== Helicobacter pylori mqnE Aminodeoxyfutalosine synthase ==

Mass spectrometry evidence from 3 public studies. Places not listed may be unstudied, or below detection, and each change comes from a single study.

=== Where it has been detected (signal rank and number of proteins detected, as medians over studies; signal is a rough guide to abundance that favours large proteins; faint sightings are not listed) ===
cultured cells: no. 370 of 1100 (3 studies, 310 to 470)

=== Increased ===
trypsin shaving vs no trypsin, 10 min, unfixed cells, in shaving supernatant of live Helicobacter pylori strain J99 cells: 1.8-fold (n=4)
trypsin shaving vs no trypsin, 20 min, unfixed cells, in shaving supernatant of live Helicobacter pylori strain J99 cells: 2.5-fold (n=4)
trypsin shaving vs no trypsin, 30 min, unfixed cells, in shaving supernatant of live Helicobacter pylori strain J99 cells: 2.2-fold (n=4)